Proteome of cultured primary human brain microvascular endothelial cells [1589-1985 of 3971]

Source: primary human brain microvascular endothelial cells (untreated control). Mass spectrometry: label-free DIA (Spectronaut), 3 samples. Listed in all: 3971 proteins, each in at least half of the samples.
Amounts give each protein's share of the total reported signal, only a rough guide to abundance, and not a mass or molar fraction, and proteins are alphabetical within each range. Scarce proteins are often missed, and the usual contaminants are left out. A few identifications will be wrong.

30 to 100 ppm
gene name	accession	description
AAMDC	Q9H7C9	Mth938 domain-containing protein
ABCC1	P33527	Multidrug resistance-associated protein 1
ABCF3	Q9NUQ8	ATP-binding cassette sub-family F member 3
ABHD14B	Q96IU4	Putative protein-lysine deacylase ABHD14B
ACAA1	P09110	3-ketoacyl-CoA thiolase, peroxisomal
ACTR10	Q9NZ32	Actin-related protein 10
ADGRL4	Q9HBW9	Adhesion G protein-coupled receptor L4
ADK	P55263	Adenosine kinase
AGK	Q53H12	Acylglycerol kinase, mitochondrial
AGRN	O00468	Agrin
AIDA	Q96BJ3	Axin interactor, dorsalization-associated protein
AKT1S1	Q96B36	Proline-rich AKT1 substrate 1
ANAPC1	Q9H1A4	Anaphase-promoting complex subunit 1
ANKRD17	O75179	Ankyrin repeat domain-containing protein 17
ANP32E	Q9BTT0	Acidic leucine-rich nuclear phosphoprotein 32 family member E
AP1S2	P56377	AP-1 complex subunit sigma-2
AP2S1	P53680	AP-2 complex subunit sigma
AP3D1	O14617	AP-3 complex subunit delta-1
AP3M1	Q9Y2T2	AP-3 complex subunit mu-1
APOL2	Q9BQE5	Apolipoprotein L2
APP	P05067	Amyloid-beta precursor protein
APPL1	Q9UKG1	DCC-interacting protein 13-alpha
ARF6	P62330	ADP-ribosylation factor 6
ARFIP1	P53367	Arfaptin-1
ARHGEF7	Q14155	Rho guanine nucleotide exchange factor 7
ARL6IP1	Q15041	ADP-ribosylation factor-like protein 6-interacting protein 1
ASCC3	Q8N3C0	Activating signal cointegrator 1 complex subunit 3
ATG3	Q9NT62	Ubiquitin-like-conjugating enzyme ATG3
ATOX1	O00244	Copper transport protein ATOX1
ATP13A1	Q9HD20	Endoplasmic reticulum transmembrane helix translocase
ATP6V1D	Q9Y5K8	V-type proton ATPase subunit D
ATP6V1E1	P36543	V-type proton ATPase subunit E 1
BAG2	O95816	BAG family molecular chaperone regulator 2
BCAS2	O75934	Pre-mRNA-splicing factor SPF27
BCAT2	O15382	Branched-chain-amino-acid aminotransferase, mitochondrial
BCCIP	Q9P287	BRCA2 and CDKN1A-interacting protein
BIRC6	Q9NR09	Dual E2 ubiquitin-conjugating enzyme/E3 ubiquitin-protein ligase BIRC6
BPNT1	O95861	3'(2'),5'-bisphosphate nucleotidase 1
BYSL	Q13895	Bystin
C1orf123	_TIVEFEC[Carbamidomethyl]R_.2	
CAB39	Q9Y376	Calcium-binding protein 39
CARM1	Q86X55	Histone-arginine methyltransferase CARM1
CASC4	_IQTDILK_.2	
CBX1	P83916	Chromobox protein homolog 1
CCDC47	Q96A33	PAT complex subunit CCDC47
CCDC50	Q8IVM0	Coiled-coil domain-containing protein 50
CD47	Q08722	Leukocyte surface antigen CD47
CDH13	P55290	Cadherin-13
CEP290	O15078	Centrosomal protein of 290 kDa
CERS2	Q96G23	Ceramide synthase 2
CHCHD2	Q9Y6H1	Coiled-coil-helix-coiled-coil-helix domain-containing protein 2
CIAO1	O76071	Probable cytosolic iron-sulfur protein assembly protein CIAO1
CLINT1	Q14677	Clathrin interactor 1
CMPK1	P30085	UMP-CMP kinase
COMMD4	Q9H0A8	COMM domain-containing protein 4
COPS3	Q9UNS2	COP9 signalosome complex subunit 3
COPS6	Q7L5N1	COP9 signalosome complex subunit 6
CPD	O75976	Carboxypeptidase D
CPOX	P36551	Oxygen-dependent coproporphyrinogen-III oxidase, mitochondrial
CPPED1	Q9BRF8	Serine/threonine-protein phosphatase CPPED1
CREB1	P16220	Cyclic AMP-responsive element-binding protein 1
CRKL	P46109	Crk-like protein
CSTF1	Q05048	Cleavage stimulation factor subunit 1
CTSA	P10619	Lysosomal protective protein
CUL1	Q13616	Cullin-1
CUL2	Q13617	Cullin-2
CUL3	Q13618	Cullin-3
DAG1	Q14118	Dystroglycan 1
DARS2	Q6PI48	Aspartate--tRNA ligase, mitochondrial
DCTN4	Q9UJW0	Dynactin subunit 4
DCTPP1	Q9H773	dCTP pyrophosphatase 1
DCXR	Q7Z4W1	L-xylulose reductase
DDI2	Q5TDH0	Protein DDI1 homolog 2
DDRGK1	Q96HY6	DDRGK domain-containing protein 1
DDT	P30046	D-dopachrome decarboxylase
DDX10	Q13206	Probable ATP-dependent RNA helicase DDX10
DENR	O43583	Density-regulated protein
DFNA5	_NPVLQQVLEGR_.2	
DIABLO	Q9NR28	Diablo IAP-binding mitochondrial protein
DIS3	Q9Y2L1	Exosome complex exonuclease RRP44
DNAJC2	Q99543	DnaJ homolog subfamily C member 2
DNMBP	Q6XZF7	Dynamin-binding protein
DOCK6	Q96HP0	Dedicator of cytokinesis protein 6
DSP	P15924	Desmoplakin
DST	Q03001	Dystonin
EBNA1BP2	Q99848	Probable rRNA-processing protein EBP2
ECHDC1	Q9NTX5	Ethylmalonyl-CoA decarboxylase
EFL1	Q7Z2Z2	Elongation factor-like GTPase 1
EIF2AK2	P19525	Interferon-induced, double-stranded RNA-activated protein kinase
EIF2B1	Q14232	Translation initiation factor eIF2B subunit alpha
EIF2B2	P49770	Translation initiation factor eIF2B subunit beta
EIF2B3	Q9NR50	Translation initiation factor eIF2B subunit gamma
EIF2B5	Q13144	Translation initiation factor eIF2B subunit epsilon
ELOC	Q15369	Elongin-C
EMC2	Q15006	ER membrane protein complex subunit 2
EMG1	Q92979	Ribosomal RNA small subunit methyltransferase NEP1
ENOPH1	Q9UHY7	Enolase-phosphatase E1
ENSA	O43768	Alpha-endosulfine
ERC1	Q8IUD2	ELKS/Rab6-interacting/CAST family member 1
ERGIC1	Q969X5	Endoplasmic reticulum-Golgi intermediate compartment protein 1
ERH	P84090	Enhancer of rudimentary homolog
EXOC2	Q96KP1	Exocyst complex component 2
EXOC3	O60645	Exocyst complex component 3
EXOC5	O00471	Exocyst complex component 5
EXOC8	Q8IYI6	Exocyst complex component 8
EXOSC6	Q5RKV6	Exosome complex component MTR3
EXOSC8	Q96B26	Exosome complex component RRP43
FADD	Q13158	FAS-associated death domain protein
FAF2	Q96CS3	FAS-associated factor 2
FAM114A1	Q8IWE2	Protein NOXP20
FAM49B	_DAEGILEDLQSYR_.2	
FAM98B	Q52LJ0	Protein FAM98B
FBLN1	P23142	Fibulin-1
FDFT1	P37268	Squalene synthase
FHL3	Q13643	Four and a half LIM domains protein 3
FKBP9	O95302	Peptidyl-prolyl cis-trans isomerase FKBP9
FMC1/LUC7L2	Q96HJ9	Protein FMC1 homolog
FRYL	O94915	Protein furry homolog-like
GAPVD1	Q14C86	GTPase-activating protein and VPS9 domain-containing protein 1
GAR1	Q9NY12	H/ACA ribonucleoprotein complex subunit 1
GCLM	P48507	Glutamate--cysteine ligase regulatory subunit
GFM1	Q96RP9	Elongation factor G, mitochondrial
GMFB	P60983	Glia maturation factor beta
GNAI3	P08754	Guanine nucleotide-binding protein G(i) subunit alpha-3
GNL3	Q9BVP2	Guanine nucleotide-binding protein-like 3
GNPDA2	Q8TDQ7	Glucosamine-6-phosphate deaminase 2
GOLGA2	Q08379	Golgin subfamily A member 2
GOLGA3	Q08378	Golgin subfamily A member 3
GOLT1B	Q9Y3E0	Vesicle transport protein GOT1B
GRPEL1	Q9HAV7	GrpE protein homolog 1, mitochondrial
GRWD1	Q9BQ67	Glutamate-rich WD repeat-containing protein 1
GSK3A	P49840	Glycogen synthase kinase-3 alpha
GSK3B	P49841	Glycogen synthase kinase-3 beta
GTF2F1	P35269	General transcription factor IIF subunit 1
GYS1	P13807	Glycogen [starch] synthase, muscle
HACD3	Q9P035	Very-long-chain (3R)-3-hydroxyacyl-CoA dehydratase 3
HADH	Q16836	Hydroxyacyl-coenzyme A dehydrogenase, mitochondrial
HDAC1	Q13547	Histone deacetylase 1
HDGFL2	Q7Z4V5	Hepatoma-derived growth factor-related protein 2
HGS	O14964	Hepatocyte growth factor-regulated tyrosine kinase substrate
HIBADH	P31937	3-hydroxyisobutyrate dehydrogenase, mitochondrial
HK2	P52789	Hexokinase-2
HMGA2	P52926	High mobility group protein HMGI-C
HMGCL	P35914	Hydroxymethylglutaryl-CoA lyase, mitochondrial
HMGCS1	Q01581	Hydroxymethylglutaryl-CoA synthase, cytoplasmic
HNRNPLL	Q8WVV9	Heterogeneous nuclear ribonucleoprotein L-like
HS1BP3	Q53T59	HCLS1-binding protein 3
HSPBP1	Q9NZL4	Hsp70-binding protein 1
HTATIP2	Q9BUP3	Protein HTATIP2
IARS2	Q9NSE4	Isoleucine--tRNA ligase, mitochondrial
IDH3B	O43837	Isocitrate dehydrogenase [NAD] subunit beta, mitochondrial
IGBP1	P78318	Immunoglobulin-binding protein 1
IGF2R	P11717	Cation-independent mannose-6-phosphate receptor
IGFBP7	Q16270	Insulin-like growth factor-binding protein 7
IRGQ	Q8WZA9	Immunity-related GTPase family Q protein
ISYNA1	Q9NPH2	Inositol-3-phosphate synthase 1
ITGA3	P26006	Integrin alpha-3
ITPA	Q9BY32	Inosine triphosphate pyrophosphatase
ITPR2	Q14571	Inositol 1,4,5-trisphosphate-gated calcium channel ITPR2
IVD	P26440	Isovaleryl-CoA dehydrogenase, mitochondrial
JAM3	Q9BX67	Junctional adhesion molecule C
KDELC2	_SPAGETPFK_.2	
KIF1BP	_EVGSPPLDPTER_.2	
LAMA4	Q16363	Laminin subunit alpha-4
LAMTOR3	Q9UHA4	Ragulator complex protein LAMTOR3
LARP7	Q4G0J3	La-related protein 7
LPP	Q93052	Lipoma-preferred partner
LRPAP1	P30533	Alpha-2-macroglobulin receptor-associated protein
LRRC40	Q9H9A6	Leucine-rich repeat-containing protein 40
LRRC8A	Q8IWT6	Volume-regulated anion channel subunit LRRC8A
LSG1	Q9H089	Large subunit GTPase 1 homolog
LSM6	P62312	U6 snRNA-associated Sm-like protein LSm6
LUC7L	Q9NQ29	Putative RNA-binding protein Luc7-like 1
LYPLA1	O75608	Acyl-protein thioesterase 1
M6PR	P20645	Cation-dependent mannose-6-phosphate receptor
MAGT1	Q9H0U3	Dolichyl-diphosphooligosaccharide--protein glycosyltransferase subunit MAGT1
MAML1	Q92585	Mastermind-like protein 1
MAN2B1	O00754	Lysosomal alpha-mannosidase
MAP2K2	P36507	Dual specificity mitogen-activated protein kinase kinase 2
MAP4K4	O95819	Mitogen-activated protein kinase kinase kinase kinase 4
MAP7D1	Q3KQU3	MAP7 domain-containing protein 1
MAPRE2	Q15555	Microtubule-associated protein RP/EB family member 2
MAVS	Q7Z434	Mitochondrial antiviral-signaling protein
MCMBP	Q9BTE3	Mini-chromosome maintenance complex-binding protein
MEMO1	Q9Y316	Protein MEMO1
METAP2	P50579	Methionine aminopeptidase 2
MGEA5	_STELIPR_.2	
MIEN1	Q9BRT3	Migration and invasion enhancer 1
MOB1B/MOB1A	Q7L9L4	MOB kinase activator 1B
MOV10	Q9HCE1	Helicase MOV-10
MPST	P25325	3-mercaptopyruvate sulfurtransferase
MRI1	Q9BV20	Methylthioribose-1-phosphate isomerase
MRPL17	Q9NRX2	Large ribosomal subunit protein bL17m
MRPL18	Q9H0U6	Large ribosomal subunit protein uL18m
MRPL22	Q9NWU5	Large ribosomal subunit protein uL22m
MRPL23	Q16540	Large ribosomal subunit protein uL23m
MRPL39	Q9NYK5	Large ribosomal subunit protein mL39
MRPL4	Q9BYD3	Large ribosomal subunit protein uL4m
MRPL44	Q9H9J2	Large ribosomal subunit protein mL44
MRPL49	Q13405	Large ribosomal subunit protein mL49
MRPS34	P82930	Small ribosomal subunit protein mS34
MYADM	Q96S97	Myeloid-associated differentiation marker
MYBBP1A	Q9BQG0	Myb-binding protein 1A
MYO1E	Q12965	Unconventional myosin-Ie
NAA50	Q9GZZ1	N-alpha-acetyltransferase 50
NAT10	Q9H0A0	RNA cytidine acetyltransferase
NCAPD2	Q15021	Condensin complex subunit 1
NCBP1	Q09161	Nuclear cap-binding protein subunit 1
NCSTN	Q92542	Nicastrin
NDUFA10	O95299	NADH dehydrogenase [ubiquinone] 1 alpha subcomplex subunit 10, mitochondrial
NDUFB11	Q9NX14	NADH dehydrogenase [ubiquinone] 1 beta subcomplex subunit 11, mitochondrial
NDUFB4	O95168	NADH dehydrogenase [ubiquinone] 1 beta subcomplex subunit 4
NDUFS8	O00217	NADH dehydrogenase [ubiquinone] iron-sulfur protein 8, mitochondrial
NDUFV2	P19404	NADH dehydrogenase [ubiquinone] flavoprotein 2, mitochondrial
NECAP2	Q9NVZ3	Adaptin ear-binding coat-associated protein 2
NECTIN2	Q92692	Nectin-2
NEK9	Q8TD19	Serine/threonine-protein kinase Nek9
NHP2	Q9NX24	H/ACA ribonucleoprotein complex subunit 2
NIFK	Q9BYG3	MKI67 FHA domain-interacting nucleolar phosphoprotein
NMD3	Q96D46	60S ribosomal export protein NMD3
NOC2L	Q9Y3T9	Nucleolar complex protein 2 homolog
NOLC1	Q14978	Nucleolar and coiled-body phosphoprotein 1
NPC1	O15118	NPC intracellular cholesterol transporter 1
NPTN	Q9Y639	Neuroplastin
NT5DC2	Q9H857	5'-nucleotidase domain-containing protein 2
NUDCD2	Q8WVJ2	NudC domain-containing protein 2
NUDCD3	Q8IVD9	NudC domain-containing protein 3
NUDT16	Q96DE0	U8 snoRNA-decapping enzyme
NUP35	Q8NFH5	Nucleoporin NUP35
NUP43	Q8NFH3	Nucleoporin Nup43
NUP50	Q9UKX7	Nuclear pore complex protein Nup50
NUP54	Q7Z3B4	Nucleoporin p54
NUP85	Q9BW27	Nuclear pore complex protein Nup85
ODR4	Q5SWX8	Protein odr-4 homolog
OGFR	Q9NZT2	Opioid growth factor receptor
PAIP1	Q9H074	Polyadenylate-binding protein-interacting protein 1
PALLD	Q8WX93	Palladin
PBDC1	Q9BVG4	Protein PBDC1
PCYT2	Q99447	Ethanolamine-phosphate cytidylyltransferase
PDCL3	Q9H2J4	Phosducin-like protein 3
PFDN1	O60925	Prefoldin subunit 1
PFDN2	Q9UHV9	Prefoldin subunit 2
PFDN4	Q9NQP4	Prefoldin subunit 4
PFDN5	Q99471	Prefoldin subunit 5
PHF5A	Q7RTV0	PHD finger-like domain-containing protein 5A
PHLDB1	Q86UU1	Pleckstrin homology-like domain family B member 1
PIN1	Q13526	Peptidyl-prolyl cis-trans isomerase NIMA-interacting 1
PIR	O00625	Pirin
PKN1	Q16512	Serine/threonine-protein kinase N1
PLAUR	Q03405	Urokinase plasminogen activator surface receptor
PLCB3	Q01970	1-phosphatidylinositol 4,5-bisphosphate phosphodiesterase beta-3
PMVK	Q15126	Phosphomevalonate kinase
PNO1	Q9NRX1	RNA-binding protein PNO1
PNPLA6	Q8IY17	Patatin-like phospholipase domain-containing protein 6
POLR1C	O15160	DNA-directed RNA polymerases I and III subunit RPAC1
PPA2	Q9H2U2	Inorganic pyrophosphatase 2, mitochondrial
PPCS	Q9HAB8	Phosphopantothenate--cysteine ligase
PPFIBP1	Q86W92	Liprin-beta-1
PPIC	P45877	Peptidyl-prolyl cis-trans isomerase C
PPM1G	O15355	Protein phosphatase 1G
PPP1CB	P62140	Serine/threonine-protein phosphatase PP1-beta catalytic subunit
PPP1R8	Q12972	Nuclear inhibitor of protein phosphatase 1
PPP4C	P60510	Serine/threonine-protein phosphatase 4 catalytic subunit
PPP4R1	Q8TF05	Serine/threonine-protein phosphatase 4 regulatory subunit 1
PPP6C	O00743	Serine/threonine-protein phosphatase 6 catalytic subunit
PRKAA1	Q13131	5'-AMP-activated protein kinase catalytic subunit alpha-1
PRKD2	Q9BZL6	Serine/threonine-protein kinase D2
PRPF3	O43395	U4/U6 small nuclear ribonucleoprotein Prp3
PRPF40A	O75400	Pre-mRNA-processing factor 40 homolog A
PRPSAP1	Q14558	Phosphoribosyl pyrophosphate synthase-associated protein 1
PRPSAP2	O60256	Phosphoribosyl pyrophosphate synthase-associated protein 2
PRRC2C	Q9Y520	Protein PRRC2C
PSMB8	P28062	Proteasome subunit beta type-8
PSMG1	O95456	Proteasome assembly chaperone 1
PTBP3	O95758	Polypyrimidine tract-binding protein 3
PTCD3	Q96EY7	Small ribosomal subunit protein mS39
PTPN23	Q9H3S7	Tyrosine-protein phosphatase non-receptor type 23
PTRH2	Q9Y3E5	Peptidyl-tRNA hydrolase 2, mitochondrial
PUS7	Q96PZ0	Pseudouridylate synthase 7 homolog
PVR	P15151	Poliovirus receptor
PWP2	Q15269	Periodic tryptophan protein 2 homolog
PXMP2	Q9NR77	Peroxisomal membrane protein 2
PYM1	Q9BRP8	Partner of Y14 and mago
QDPR	P09417	Dihydropteridine reductase
RAB3GAP2	Q9H2M9	Rab3 GTPase-activating protein non-catalytic subunit
RAB8A	P61006	Ras-related protein Rab-8A
RABEP2	Q9H5N1	Rab GTPase-binding effector protein 2
RAD23A	P54725	UV excision repair protein RAD23 homolog A
RAD50	Q92878	DNA repair protein RAD50
RAP2B	P61225	Ras-related protein Rap-2b
RAVER1	Q8IY67	Ribonucleoprotein PTB-binding 1
RBBP4	Q09028	Histone-binding protein RBBP4
RBM10	_LDQQTLPLGGR_.2	
RBM3	P98179	RNA-binding protein 3
RBM42	Q9BTD8	RNA-binding protein 42
REEP5	Q00765	Receptor expression-enhancing protein 5
RFC4	P35249	Replication factor C subunit 4
RFC5	P40937	Replication factor C subunit 5
RFTN1	Q14699	Raftlin
RHOB	P62745	Rho-related GTP-binding protein RhoB
RHOG	P84095	Rho-related GTP-binding protein RhoG
RHOT2	Q8IXI1	Mitochondrial Rho GTPase 2
RNF40	O75150	E3 ubiquitin-protein ligase BRE1B
ROCK1	Q13464	Rho-associated protein kinase 1
RPL34	P49207	Large ribosomal subunit protein eL34
RPRD1B	Q9NQG5	Regulation of nuclear pre-mRNA domain-containing protein 1B
RPS6KA4	O75676	Ribosomal protein S6 kinase alpha-4
RRP12	Q5JTH9	RRP12-like protein
RSL1D1	O76021	Ribosomal L1 domain-containing protein 1
RUFY1	Q96T51	RUN and FYVE domain-containing protein 1
SACS	Q9NZJ4	Sacsin
SART1	O43290	U4/U6.U5 tri-snRNP-associated protein 1
SCRIB	_LPDGFTQLR_.2	
SCYL1	Q96KG9	N-terminal kinase-like protein
SDHB	P21912	Succinate dehydrogenase [ubiquinone] iron-sulfur subunit, mitochondrial
SEC62	Q99442	Translocation protein SEC62
SEC63	Q9UGP8	Translocation protein SEC63 homolog
SEPHS1	P49903	Selenide, water dikinase 1
SH3PXD2B	A1X283	SH3 and PX domain-containing protein 2B
SKIV2L	_GDTVSASPC[Carbamidomethyl]SAPLAR_.2	
SKIV2L2	_LTEQLAGPLR_.2	
SLC25A12	O75746	Electrogenic aspartate/glutamate antiporter SLC25A12, mitochondrial
SLC25A13	Q9UJS0	Electrogenic aspartate/glutamate antiporter SLC25A13, mitochondrial
SLC9A3R1	_LLVVDPETDEQLQK_.2	
SLC9A3R2	_LLVVDQETDEELR_.2	
SMAD3	P84022	Mothers against decapentaplegic homolog 3
SMC3	Q9UQE7	Structural maintenance of chromosomes protein 3
SMPD4	Q9NXE4	Sphingomyelin phosphodiesterase 4
SNAP29	O95721	Synaptosomal-associated protein 29
SNRPB2	P08579	U2 small nuclear ribonucleoprotein B''
SNRPF	P62306	Small nuclear ribonucleoprotein F
SNRPGP15/SNRPG	A8MWD9	Putative small nuclear ribonucleoprotein G-like protein 15
SNTB2	Q13425	Beta-2-syntrophin
SNX9	Q9Y5X1	Sorting nexin-9
SORBS3	O60504	Vinexin
SPCS1	Q9Y6A9	Signal peptidase complex subunit 1
SRP54	P61011	Signal recognition particle subunit SRP54
STK39	Q9UEW8	STE20/SPS1-related proline-alanine-rich protein kinase
STRBP	Q96SI9	Spermatid perinuclear RNA-binding protein
STRN	O43815	Striatin
STUB1	Q9UNE7	E3 ubiquitin-protein ligase CHIP
STXBP2	Q15833	Syntaxin-binding protein 2
SUN1	O94901	SUN domain-containing protein 1
SUPT6H	Q7KZ85	Transcription elongation factor SPT6
SYPL1	Q16563	Synaptophysin-like protein 1
TAGLN	Q01995	Transgelin
TBL3	Q12788	Transducin beta-like protein 3
TCERG1	O14776	Transcription elongation regulator 1
TCIRG1	Q13488	V-type proton ATPase 116 kDa subunit a 3
TCOF1	Q13428	Treacle protein
TES	Q9UGI8	Testin
TGFB1I1	O43294	Transforming growth factor beta-1-induced transcript 1 protein
TIGAR	Q9NQ88	Fructose-2,6-bisphosphatase TIGAR
TIMM13	Q9Y5L4	Mitochondrial import inner membrane translocase subunit Tim13
TIMM50	Q3ZCQ8	Mitochondrial import inner membrane translocase subunit TIM50
TK1	P04183	Thymidine kinase, cytosolic
TMCO1	Q9UM00	Calcium load-activated calcium channel
TMED5	Q9Y3A6	Transmembrane emp24 domain-containing protein 5
TMEM205	Q6UW68	Transmembrane protein 205
TNPO3	Q9Y5L0	Transportin-3
TOMM40	O96008	Mitochondrial import receptor subunit TOM40 homolog
TOMM70	O94826	Mitochondrial import receptor subunit TOM70
TPP1	O14773	Tripeptidyl-peptidase 1
TRA2A	Q13595	Transformer-2 protein homolog alpha
TRIP12	Q14669	E3 ubiquitin-protein ligase TRIP12
TSG101	Q99816	Tumor susceptibility gene 101 protein
TTC37	_SGPGLIGLGIK_.2	
TUBB2A	Q13885	Tubulin beta-2A chain
TUBG2	Q9NRH3	Tubulin gamma-2 chain
TUBGCP2	Q9BSJ2	Gamma-tubulin complex component 2
TXNDC9	O14530	Thioredoxin domain-containing protein 9
U2AF1	Q01081	Splicing factor U2AF 35 kDa subunit
UBE2C	O00762	Ubiquitin-conjugating enzyme E2 C
UBE2D1	P51668	Ubiquitin-conjugating enzyme E2 D1
UBE2O	Q9C0C9	(E3-independent) E2 ubiquitin-conjugating enzyme
UBE2R2	Q712K3	Ubiquitin-conjugating enzyme E2 R2
UBE3A	Q05086	Ubiquitin-protein ligase E3A
UBLCP1	Q8WVY7	Ubiquitin-like domain-containing CTD phosphatase 1
UBQLN2	Q9UHD9	Ubiquilin-2
UBXN1	Q04323	UBX domain-containing protein 1
UFD1	Q92890	Ubiquitin recognition factor in ER-associated degradation protein 1
UMPS	P11172	Uridine 5'-monophosphate synthase
USP15	Q9Y4E8	Ubiquitin carboxyl-terminal hydrolase 15
VPS16	Q9H269	Vacuolar protein sorting-associated protein 16 homolog
VPS37A	Q8NEZ2	Vacuolar protein sorting-associated protein 37A
VPS45	Q9NRW7	Vacuolar protein sorting-associated protein 45
VPS4A	Q9UN37	Vacuolar protein sorting-associated protein 4A
WASHC2A/WASHC2C	Q641Q2	WASH complex subunit 2A
WASHC4	Q2M389	WASH complex subunit 4
WASHC5	Q12768	WASH complex subunit 5
WDFY1	Q8IWB7	WD repeat and FYVE domain-containing protein 1
WDR36	Q8NI36	WD repeat-containing protein 36
WDR61	_VWDVGTR_.2	
WDR82	Q6UXN9	WD repeat-containing protein 82
XPO7	Q9UIA9	Exportin-7
XPOT	O43592	Exportin-T
ZC3H14	Q6PJT7	Zinc finger CCCH domain-containing protein 14